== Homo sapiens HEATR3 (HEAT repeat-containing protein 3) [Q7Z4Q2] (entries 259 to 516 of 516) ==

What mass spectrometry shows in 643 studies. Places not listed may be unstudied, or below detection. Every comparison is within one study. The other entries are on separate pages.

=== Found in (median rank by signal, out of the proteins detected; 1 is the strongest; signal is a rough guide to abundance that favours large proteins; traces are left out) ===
• A549-hACE2 cells: #3400 of 6700 (1 study)
• brain endothelial cells: #3800 of 8500 (1 study)
• SKOV3-IP1 cells: #3300 of 6300 (1 study)
• Caco-2 cells (Homo sapiens with Severe acute respiratory syndrome coronavirus 2): #3300 of 6300 (2 studies, 3200 to 3400)
• D283 Med cells: #4100 of 9600 (1 study)
• PeTa cells: #2500 of 3700 (1 study)
• BT-549 cells: #3500 of 7200 (2 studies, 2700 to 4400)
• A549-ACE2 cells (Homo sapiens with Severe acute respiratory syndrome coronavirus 2): #3200 of 5700 (2 studies, 2000 to 4400)
• monocyte-derived macrophages: #3200 of 5800 (4 studies, 2800 to 3500)
• iPSC-derived astrocytes: #3500 of 6900 (2 studies, 3300 to 3600)
• aortic smooth muscle cells: #3000 of 5300 (1 study)
• SIG-M5 cells: #3200 of 5800 (1 study)
• kidney endothelial cells: #3900 of 8500 (1 study)
• Hs 578T cells: #3200 of 5600 (2 studies, 3000 to 3300)
• HLE-B3 cells: #2900 of 4600 (1 study)
• A549 cells (Homo sapiens with Influenza B virus): #3100 of 5300 (1 study)
• SCaBER cells: #3100 of 5400 (1 study)
• liver endothelial cells: #3900 of 8400 (1 study)
• iPSC-derived cardiac cells: #3500 of 6800 (1 study)
• MOLT-4 cells: #3200 of 5600 (2 studies, 3100 to 3200)
• fibroblasts (Homo sapiens with Human betaherpesvirus 5): #3500 of 6900 (1 study)
• SH-SY5Y cells: #3800 of 8000 (8 studies, middle half 3600 to 4200)
• astrocytes: #3000 of 4800 (2 studies, 2500 to 3400)
• LNCaP cells: #3500 of 6700 (3 studies, 2200 to 4100)
• tumor pericytes: #3200 of 5600 (1 study)
• breast tumor: #3200 of 5400 (2 studies, 2100 to 4200)
• NCI-H660 cells: #4200 of 9500 (1 study)
• keratinocytes: #3000 of 4900 (1 study)
• A375 cells: #3500 of 6400 (8 studies, middle half 3000 to 3800)
• bladder cancer cell lines: #3000 of 4900 (1 study)
• organotypic epidermis: #3500 of 6700 (1 study)
• BE(2)-C cells: #3700 of 7400 (1 study)
• lung adenocarcinoma cells: #3700 of 7100 (2 studies, 2400 to 4900)
• UT-7 cells: #3300 of 5900 (1 study)
• leukemic stem/progenitor cells: #3800 of 7800 (1 study)
• stem cell-derived cerebral organoids: #3200 of 5600 (1 study)
• BJ-5ta cells: #3500 of 6400 (1 study)
• HCT-15 cells: #3300 of 5900 (2 studies, 2600 to 4100)
• OCI-AML2 cells: #3400 of 6100 (1 study)
• neural progenitor cells: #3700 of 7300 (3 studies, 3400 to 3900)
• H9 embryonic stem cells: #3000 of 4600 (1 study)
• SD-1 cells: #3300 of 5700 (1 study)
• EA.hy926 cells: #3900 of 7900 (2 studies, 2600 to 5200)
• Merkel cell carcinoma xenograft tumor (Homo sapiens with Mus musculus): #4500 of 11000 (1 study)
• GSC456 glioblastoma stem cells: #3700 of 7000 (1 study)
• iPSC-derived myoblasts: #3300 of 5700 (1 study)
• MFM223 and MDA-MB-231 cells: #3700 of 6900 (1 study)
• SK-MEL-2 cells: #3600 of 6600 (1 study)
• HCT116 cells: #3500 of 6300 (19 studies, middle half 3200 to 3900)
• foreskin fibroblasts: #3700 of 7200 (1 study)
• lung endothelial cells: #4100 of 8500 (1 study)
• astrocytes (Homo sapiens with Severe acute respiratory syndrome coronavirus 2): #3300 of 5600 (1 study)
• iPSC-derived neural cells: #4000 of 8300 (1 study)
• oral squamous cell carcinoma: #3000 of 4600 (1 study)
• cardiac endothelial cells: #4100 of 8400 (1 study)
• astrocytes (Homo sapiens with Human immunodeficiency virus 1 with Severe acute respiratory syndrome coronavirus 2): #3300 of 5600 (1 study)
• A431 cells: #4000 of 8000 (2 studies, 3900 to 4100)
• colon goblet cells: #3700 of 6800 (1 study)
• induced hepatocytes: #3400 of 5900 (1 study)
• coronary artery endothelial cells: #3100 of 4800 (1 study)
• trophoblast stem cells: #3200 of 5200 (2 studies, 2900 to 3600)
• intestinal epithelial cell monolayers: #3300 of 5500 (1 study)
• GAMG cells: #3800 of 7000 (2 studies, 3600 to 3900)
• fibroblasts (Homo sapiens with human cytomegalovirus): #3700 of 6600 (1 study)
• neurons: #3400 of 5800 (1 study)
• H1299 cells: #3900 of 7500 (2 studies, 3700 to 4200)
• WM239A cells: #3900 of 7200 (1 study)
• SW480 cells: #3800 of 6900 (7 studies, 2900 to 4600)
• jejunal enteroids: #3700 of 6700 (1 study)
• VCaP cells: #3800 of 7100 (1 study)
• stem cell-derived islets: #3100 of 4700 (1 study)
• double-positive cells: #3500 of 5800 (1 study)
• skin organoid epidermis: #3900 of 7100 (1 study)
• K029A cells: #3800 of 6600 (1 study)
• bone marrow plasma cells: #3300 of 4900 (2 studies, 2400 to 4100)
• brain microvascular endothelial cells: #3800 of 6500 (2 studies, 3200 to 4300)
• mobilized peripheral blood CD34+ cells: #4300 of 8300 (1 study)
• SK-N-BE(2)-C cells: #3200 of 4700 (1 study)
• ovarian tumor: #4200 of 8100 (2 studies, 4200 to 4300)
• Burkitt lymphoma tumor: #3300 of 4900 (1 study)
• NCI-H292 cells: #3600 of 6000 (1 study)
• PEO1 cells: #3700 of 6300 (1 study)
• iPSC-derived astrocytes (Homo sapiens with JC polyomavirus): #4100 of 7600 (1 study)
• LPS141 cells: #3800 of 6600 (1 study)
• cardiac organoids: #3800 of 6600 (1 study)
• differentiated neural progenitor cells: #3600 of 5900 (1 study)
• medulloblastoma tumor: #4300 of 8300 (1 study)
• SK-N-BE(2) cells (Homo sapiens with Human alphaherpesvirus 3): #3600 of 5600 (1 study)
• pericytes: #3800 of 6500 (1 study)
• Mast97 cells: #4500 of 8700 (1 study)
• blood outgrowth endothelial cells: #4400 of 8300 (1 study)
• SK-MEL-239 cells: #3300 of 4700 (1 study)
• MCF-7 cells: #4100 of 7200 (11 studies, middle half 3100 to 4400)
• COR-L24 cells: #4400 of 8500 (1 study)
• pericytes (Homo sapiens with Severe acute respiratory syndrome coronavirus 2): #3900 of 6500 (1 study)
• SK-N-BE(2) cells: #3900 of 6600 (2 studies, 3800 to 4000)
• pericytes (Homo sapiens with Human immunodeficiency virus 1 with Severe acute respiratory syndrome coronavirus 2): #3900 of 6500 (1 study)
• LNCaP AI cells: #4000 of 6700 (1 study)
• colon mucosa: #3400 of 4900 (1 study)
• soleus muscle: #3700 of 5800 (1 study)
• mesenchymal stem cells: #4000 of 6900 (2 studies, 3300 to 4800)
• PANC-1 cells: #4300 of 7800 (3 studies, 3700 to 4400)
• U2OS cells: #4400 of 8000 (5 studies, 3000 to 5000)
• NCI-H23 cells: #3600 of 5400 (2 studies, 1300 to 6000)
• AMO-1 cells: #3600 of 5300 (1 study)
• LX-2 cells: #4200 of 7300 (2 studies, 3700 to 4700)
• low-grade serous ovarian carcinoma cell lines: #3600 of 5500 (1 study)
• NT2-D1 cells: #3500 of 5000 (1 study)
• CD8+ CAR-T cells: #4000 of 6400 (1 study)
• lung tumor: #4000 of 6600 (2 studies, 3900 to 4100)
• RCC4 cells: #3900 of 6300 (1 study)
• iPSC-derived cardiomyocytes: #4000 of 6500 (3 studies, 3900 to 4200)
• testis: #3800 of 5700 (1 study)
• Ewing sarcoma cells: #4300 of 7300 (1 study)
• peripheral blood leukemia cells: #3800 of 5600 (2 studies)
• medulloblastoma: #4400 of 7700 (2 studies, 4200 to 4700)
• pancreatic islets: #4200 of 6900 (1 study)
• breast: #3900 of 5900 (1 study)
• exocrine pancreas: #3900 of 5800 (2 studies, 3300 to 4500)
• pleura: #3800 of 5500 (1 study)
• transplanted colon organoids: #4200 of 6700 (1 study)
• ME-1 cells: #3900 of 5800 (1 study)
• cultured adipocytes: #4000 of 6000 (1 study)
• MCF7 and T47D cells: #4500 of 7400 (1 study)
• retinal pigment epithelium: #4400 of 7100 (1 study)
• melanoma cells: #4500 of 7400 (1 study)
• esophagus: #4100 of 6000 (1 study)
• trophectoderm-like cells: #4900 of 8600 (1 study)
• iPSC-derived dopaminergic neurons: #5000 of 8800 (1 study)
• OV231 cells: #4500 of 7200 (1 study)
• EBC-1 cells: #4500 of 7100 (1 study)
• MAST109 cells: #5100 of 8700 (1 study)
• brain: #4400 of 6300 (1 study)
• jejunal mucosa: #4500 of 6400 (1 study)
• head and neck squamous cell carcinoma tumor: #5400 of 9200 (1 study)
• mammary xenograft tumor (Homo sapiens with Mus musculus): #5300 of 8100 (1 study)
• TT cells: #5500 of 8100 (1 study)
• KCNR cells: #5700 of 8700 (1 study)

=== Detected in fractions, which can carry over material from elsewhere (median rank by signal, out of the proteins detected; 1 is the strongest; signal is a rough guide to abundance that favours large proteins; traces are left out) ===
• IMR-90 cells, insoluble fraction: #1200 of 7300 (1 study)
• fibroblasts, cytosol (Homo sapiens with Murine respirovirus): #1300 of 5900 (1 study)
• HEK293F cells, cytoplasm: #1400 of 5700 (1 study)
• fibroblasts, cytosol: #1400 of 6100 (1 study)
• naive pluripotent stem cells, chromatin: #1400 of 5600 (1 study)
• HEK293F cells, nucleus: #1400 of 5100 (1 study)
• fibroblasts, nucleus: #1700 of 6600 (1 study)
• fibroblasts, nucleus (Homo sapiens with Murine respirovirus): #1800 of 6600 (1 study)
• HEK293T cells, microsomes: #1900 of 6400 (1 study)

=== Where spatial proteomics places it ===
• cytosol: Flp-In 293 cells, HEK293 cells, A549 cells
• nucleus: NCI-H1568 cells, NCI-H1975 cells, NCI-H2009 cells, SGBS preadipocytes

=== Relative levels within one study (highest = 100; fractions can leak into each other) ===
• HCC1954 cells 100, SK-BR-3 cells 97, HCC1937 cells 87, HCC70 cells 83, down to MCF7 cells 39
• BT-20 cells 100, HCC38 cells 99, SUM149PT cells 61, HCC1143 cells 61, down to MCF7 cells 42
• MDA-MB-468 cells 100, HCC1937 cells 84, MDA-MB-453 cells 77, SUM185PE cells 74, down to MDA-MB-231 cells 41
• MM1 cells 100, KG-1 cells 89, Kasumi-1 cells 87, PL-21 cells 86, down to ML-2 cells 20
• SK-MEL-3 cells 100, RPMI-7951 cells 87, SH-4 cells 75, SK-MEL-1 cells 68, down to A375 cells 33
• ALL-SIL cells 100, MOLT-17 cells 93, KARPAS-45 cells 92, A3 cells 85, down to REH cells 29
• SU.86.86 cells 100, KYSE-270 cells 99, COR-L24 cells 53, TT cells 25
• HEK293T cells 100, Jurkat cells 61, SK-N-AS cells 60, CAL-33 cells 31
• HEK293T cells 100, HCT116 cells 40, RPE1 cells 31, U2OS cells 16
• HLE cells 100, PLC/PRF/5 cells 93, HuH-1 cells 84, HLF cells 78, down to PH5CH hepatocytes 27
• NCI-H1975 cells 100, NCI-H2030 cells 78, SK-MEL-2 cells 75, BLM cells 71, down to MCF7 cells 14
• MIA PaCa-2 cells 100, Panc 10.05 cells 82, SW1990 cells 33, AsPC-1 cells 21, down to HPAC cells 10
• HLE cells 100, PLC/PRF/5 cells 93, HuH-1 cells 84, HLF cells 77, down to PH5CH cells 26

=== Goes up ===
• 22Rv1 prostate cancer cells vs benign RWPE-1 cells, both in MEM, in human 22Rv1 prostate cancer cells vs human RWPE-1 benign prostate epithelial cells: 3.3-fold (n=3)
• adrenocortical tumour vs normal adrenal tissue, in adrenal gland tissue from children: 1.5-fold (n=32)
• EBV infection (2 days) vs uninfected, in primary B cells isolated from human peripheral blood and cultured: 1.6-fold (n=3)
• EBV infection (4 days) vs uninfected, in primary B cells isolated from human peripheral blood and cultured: 2.2-fold (n=3)
• EBV infection (7 days) vs uninfected, in primary B cells isolated from human peripheral blood and cultured: 2.3-fold (n=3)
• EBV infection (14 days) vs uninfected, in primary B cells isolated from human peripheral blood and cultured: 2.1-fold (n=3)
• EBV infection (28 days) vs uninfected, in primary B cells isolated from human peripheral blood and cultured: 1.9-fold (n=3)
• triple-negative breast tumor vs matched adjacent non-tumor tissue, in surgically resected breast tissue from patients with triple-negative breast cancer: 2.1-fold (n=9)
• colorectal cancer tumor vs adjacent normal tissue, in colon tissue from colorectal cancer patients: 1.5-fold (n=45)
• hypoxia (1% O2, 48 h) then 5-day normoxic recovery vs normoxia at day 25, in iPSC-derived kidney organoids at day 25 of differentiation: 1.8-fold (n=4)
• tamoxifen-resistant (TAMR) vs parental, both serum-starved and unstimulated, in human MCF7 breast cancer cells: 1.7-fold (n=3)
• tamoxifen-resistant (TAMR) cells with 4-hydroxytamoxifen vs parental cells in normal medium, in human MCF7 breast cancer cells: 1.6-fold (n=3)
• IGF1 supplementation vs none, day 7 of differentiation, in primary human myotubes differentiated in culture from skeletal muscle myoblasts in serum-free medium: 4.4-fold (n=4)
• ONECUT2 induction with doxycycline vs uninduced, in human NCI-H510 small cell lung cancer cells with doxycycline-inducible ONECUT2: 2.9-fold (n=4)
• PC3 prostate cancer cells vs benign RWPE-1 cells, both in MEM, in human PC3 prostate cancer cells vs human RWPE-1 benign prostate epithelial cells: 1.5-fold (n=3)
• 12 h after enzymatic dissociation vs undissociated monolayer, in human induced pluripotent stem cell-derived retinal pigment epithelium monolayers: 1.6-fold (n=3)
• 48 h after enzymatic dissociation vs undissociated monolayer, in human induced pluripotent stem cell-derived retinal pigment epithelium monolayers: 1.8-fold (n=3)
• SW620 vs SW480 cells, in human SW620 colorectal adenocarcinoma cells vs human SW480 colorectal adenocarcinoma cells: 1.4-fold (n=3)
• TBXT-inhibiting DARPin D4 vs control DARPin E3_5, both with non-targeting sgRNA, in human UM-Chor1 chordoma cells expressing Cas9: 1.9-fold (n=3)
• TBXT-inhibiting DARPin D4 vs control DARPin E3_5, both with IGFBP3 knockout, in human UM-Chor1 chordoma cells expressing Cas9: 1.7-fold (n=3)

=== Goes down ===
• 6 Gy irradiation (48 h) vs untreated, in PBRM1 knockout cells, in human 1BR3-hTERT immortalized fibroblasts: 1.3-fold (n=2)
• gemcitabine (20 nM, 24 h) vs untreated, in human A375 melanoma cells: 1.6-fold (n=3)
• STM METTL3 inhibitor vs DMSO, in cultured human cells: 1.3-fold (n=4)
• menadione vs untreated, in human DU145 prostate cancer cells: 1.8-fold (n=4)
• polychromatophilic stage vs late basophilic stage, in FACS-sorted erythroid cells from in vitro differentiation of human CD34+ hematopoietic stem and progenitor cells: 1.6-fold (n=4)
• 5 µM FRB44 vs untreated, in patient-derived GNS166 glioma stem cells cultured as adherent neural stem cell cultures: 1.5-fold (n=4)
• 5 µM FRB56 vs untreated, in patient-derived GNS166 glioma stem cells cultured as adherent neural stem cell cultures: 1.6-fold (n=4)
• 40 µM berberine vs DMSO control, in human HCT116 colon cancer cells: quantified only in control (n=3, technical repeats)
• indisulam (24 h) vs DMSO, in human HCT116 cells: 1.6-fold (n=6)
• cPDS vs untreated, in human HEK293T cells: 1.6-fold (n=5)
• MLN4924 vs DMSO in cysteine-free medium, in human HEK293T cells: 1.8-fold (n=4)
• JMJD5 (KDM8) knockout vs wild type, in human HepG2 cells: 1.7-fold (n=3)
• sodium butyrate (0.5 mM, 5 days) vs undifferentiated, in human HL-60 clone 15 cells: 1.8-fold (n=4)
• narciclasine (24 h) vs DMSO, in human HMC3 microglial cells: 1.8-fold (n=3)
• Torin2 (24 h) vs DMSO, in human HMC3 microglial cells: 1.9-fold (n=3)
• PHD2 and GSTP1 double knockout vs control, in human HT29 colorectal cancer cells: 1.6-fold (n=3)
• 9 days of differentiation vs undifferentiated iPSCs, in human iPSC-derived NGN2-induced glial-free excitatory neurons (igNeurons) differentiated from iPSCs: 2-fold (n=3)
• day 40 neurons vs undifferentiated iPSCs, in human iPSC-derived NGN2-induced glial-free excitatory neurons (igNeurons) differentiated from iPSCs: 2.4-fold (n=3)
• day 60 vs day 5 of maturation, wild type, in human iPSC-derived cardiomyocytes: 4.2-fold (n=3)
• day 60 vs day 5 of maturation, cTnC D65A mutant, in human iPSC-derived cardiomyocytes: 4.6-fold (n=3)
• day 14 of neuronal differentiation vs undifferentiated iPSCs, in human KOLF2.1J iPSCs differentiated into neurons in culture: 1.6-fold (n=5)
• day 21 of neuronal differentiation vs undifferentiated iPSCs, in human KOLF2.1J iPSCs differentiated into neurons in culture: 2-fold (n=5)
• day 28 of neuronal differentiation vs undifferentiated iPSCs, in human KOLF2.1J iPSCs differentiated into neurons in culture: 2.3-fold (n=5)
• day 5 vs day 0 of doxycycline-induced NGN3 differentiation, in human NGN3-inducible iPSC-derived neurons (NGN3m line) differentiated in culture: 1.8-fold (n=3)
• day 7 of differentiation vs day 0 iPSCs, in human Ff-I01 iPSCs differentiated into hepatocyte-like cells in 2D culture: 1.6-fold (n=3)
• day 9 of differentiation vs day 0 iPSCs, in human Ff-I01 iPSCs differentiated into hepatocyte-like cells in 2D culture: 1.7-fold (n=3)
• day 11 of differentiation vs day 0 iPSCs, in human Ff-I01 iPSCs differentiated into hepatocyte-like cells in 2D culture: 1.8-fold (n=3)
• day 13 of differentiation vs day 0 iPSCs, in human Ff-I01 iPSCs differentiated into hepatocyte-like cells in 2D culture: 2.4-fold (n=3); this study has 2 more such comparisons
• apical-out suspension culture vs Matrigel culture, both in differentiation medium for 6 days, in human jejunal enteroids derived from adult stem cells: 3.2-fold (n=4)
• day 15 of differentiation vs day 0, wild type, in human LUHMES cells differentiated towards neurons in culture: 2.2-fold (n=3)
• long-term estrogen-deprived (LTED) vs parental, both serum-starved and unstimulated, in human MCF7 breast cancer cells: 1.5-fold (n=3)
• long-term estrogen-deprived (LTED) cells in their own estrogen-free medium vs parental cells in normal medium, in human MCF7 breast cancer cells: 1.7-fold (n=3)
• long-term estrogen deprivation vs parental regular medium, in human MCF7 breast cancer cells: 1.6-fold (n=3)
• CPYPP (10 µM, 24 h) vs untreated, in human MDA-MB-435 cells: 2.1-fold (n=2)
• day 3 vs day 0 of neuronal induction, 2D culture, in human ReNcell neural stem cells differentiated into neurons: 1.9-fold (n=2)
• day 8 vs day 0 of neuronal induction, 2D culture, in human ReNcell neural stem cells differentiated into neurons: 2.2-fold (n=2)
• day 18 vs day 0 of neuronal induction, 2D culture, in human ReNcell neural stem cells differentiated into neurons: 1.9-fold (n=2)
• day 8 vs day 0 of neuronal induction, 3D culture, in human ReNcell neural stem cells differentiated into neurons: 1.6-fold (n=2)
• FT671 vs DMSO, undifferentiated, in human SH-SY5Y neuroblastoma cells: 1.8-fold (n=3)
• 500 nM decitabine vs untreated, in human SKOV3-IP1 ovarian cancer cells: 1.8-fold (n=3)
• hypoxia vs normoxia, both at pH 6.4, in human SW1222 colorectal cancer cells: 1.7-fold (n=3)
• acidic pH 6.4 vs pH 7.4, both in hypoxia, in human SW1222 colorectal cancer cells: 1.5-fold (n=3)
• temozolomide for 6 days vs untreated, in human U251 glioblastoma cells under continuous temozolomide treatment: 1.6-fold (n=5)
• reconditioning with whole blood vs decellularized, in tissue-engineered human veins: 1.3-fold (n=15)

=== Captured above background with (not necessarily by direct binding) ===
• modified AMANZI A RNA pull-down vs sense control RNA pull-down, in RNA pull-downs from nuclear extract of human cultured cells: 2.2-fold (n=3)
• unmodified AMANZI A RNA pull-down vs sense control RNA pull-down, in RNA pull-downs from nuclear extract of human cultured cells: 2.2-fold (n=3)
• AMANZI G RNA pull-down vs sense control RNA pull-down, in RNA pull-downs from nuclear extract of human cultured cells: 3-fold (n=3)
• His-VAPA pull-down vs His-GFP alone, in His-tag pull-downs from cultured human cells: 3.5-fold (n=4)
• AMP-Rlig1 pull-down vs bead control, menadione-treated cells, in pull-downs with recombinant AMP-Rlig1 from lysates of human HEK293 Rlig1-knockout cells vs pull-downs with beads alone from lysates of human HEK293 Rlig1-knockout cells: 5.4-fold (n=3)
• GlcNAz labeling vs no GlcNAz, in GlcNAz click-chemistry pull-downs from human HEK293T cells: 4.7-fold (n=3)
• H1.2 pull-down vs empty beads, in Strep-Tactin pull-downs from human HEK293T cell lysate: quantified only in H1.2 (n=3)
• H1.2 pull-down vs beads only, in Strep-tag pull-downs from human HEK293T cell lysate with recombinant H1.2 bait vs Strep-tag pull-downs from human HEK293T cell lysate with no bait protein: quantified only in H1.2 wild-type (n=3)
• ZBTB11-GFP pull-down vs GFP alone, in anti-GFP chromatin pull-downs from human HEK293T cells with doxycycline-induced GFP-tagged protein: quantified only in ZBTB11-GFP (n=2)
• ZBTB7A-GFP pull-down vs GFP alone, in anti-GFP chromatin pull-downs from human HEK293T cells with doxycycline-induced GFP-tagged protein: quantified only in ZBTB7A-GFP (n=2)
• 3xFLAG-SidL-H571A pull-down vs 3xFLAG-GFP pull-down, in anti-FLAG pull-downs from human HEK293T cells transfected with 3xFLAG-tagged constructs: quantified only in SidL-H571A bait (n=3)
• MYB ChIP vs IgG ChIP, both DMSO-treated, in ChIP pull-downs of crosslinked chromatin from human Jurkat cells: 6.1-fold (n=4)
• Flag-UBL3 pull-down vs Flag empty vector, in anti-FLAG pull-downs from human MDA-MB-231 cells: quantified only in Flag-UBL3 (n=3)
• Flag-UBL3 pull-down vs Flag-UBL3 C113/114A mutant pull-down, in anti-FLAG pull-downs from human MDA-MB-231 cells: quantified only in Flag-UBL3 (n=3)

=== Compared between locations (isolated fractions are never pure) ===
• foreskin fibroblasts vs HS980 embryonic stem cells, in Homo sapiens: 1.4-fold lower (n=3)
• HCT116 vs HCT15 cells, both with BSA vehicle, in Homo sapiens: 1.6-fold lower (n=6)
• hepatic stellate cells vs hepatocytes, in Homo sapiens: quantified only in Stellate cells (n=3)
• HLE cells vs PH5CH hepatocytes, in Homo sapiens: 3.5-fold higher (n=3)
• hiPS cells vs HEK293 cells, both carrying inducible KRAB-dCas9, in Homo sapiens: 3.9-fold lower (n=3)
• nucleus vs whole cell input, in human neural stem cells: 1.6-fold lower (n=4)
• nucleus vs cytosol, in human neural stem cells: 1.8-fold lower (n=4)

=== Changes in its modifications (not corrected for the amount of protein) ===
• T31 phosphorylation (Q7Z4Q2): MRTX1257 (24 h) vs DMSO, in human MIA PaCa-2 pancreatic cancer cells: 1.5-fold higher (n=4)
• T31 phosphorylation (Q7Z4Q2): copanlisib (24 h) vs vehicle control (24 h), in human pancreatic ductal adenocarcinoma cells: 1.7-fold higher (n=3)
• T340 phosphorylation (Q7Z4Q2): HBSS starvation (1 h) vs fed DMEM, in human A549 cells: 4.6-fold lower (n=6)
• T340 phosphorylation (Q7Z4Q2): 10% serum (10 min) vs untreated, in human BT-474 cells: 2.5-fold higher (n=4)
• T340 phosphorylation (Q7Z4Q2): 10% serum (10 min) vs untreated, in human cardiac myocytes (HCM) in culture: 7-fold higher (n=4)
• T340 phosphorylation (Q7Z4Q2): 10% serum (10 min) vs untreated, in human DLD-1 cells: 18-fold higher (n=4)
• T340 phosphorylation (Q7Z4Q2): 10% serum (10 min) vs untreated, in human HaCaT cells: 22-fold higher (n=4)
• T340 phosphorylation (Q7Z4Q2): 10% serum (10 min) vs untreated, in human HepG2 cells: 3.3-fold higher (n=4)
• T340 phosphorylation (Q7Z4Q2): 10% serum (10 min) vs untreated, in human MIA PaCa-2 cells: 3.9-fold higher (n=4)
• T340 phosphorylation (Q7Z4Q2): 10% serum (10 min) vs untreated, in human ML-1 cells: 2.2-fold higher (n=4)
• T340 phosphorylation (Q7Z4Q2): SCF (8 min) vs untreated, in human skin-derived mast cells cultured from skin: quantified only in SCF 8 min (n=3)